# Chlorocebus sabaeus TTC5 (Tetratricopeptide repeat domain 5)

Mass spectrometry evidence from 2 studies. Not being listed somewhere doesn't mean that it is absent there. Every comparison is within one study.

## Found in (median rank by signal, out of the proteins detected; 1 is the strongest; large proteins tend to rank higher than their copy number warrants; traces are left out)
• Vero E6 cells  rank 2400 of 6100 (1 study)
• Vero E6 cells (Chlorocebus sabaeus with Severe acute respiratory syndrome coronavirus 2)  rank 2400 of 6100 (1 study)
• COS-7 cells  rank 4600 of 7900 (1 study)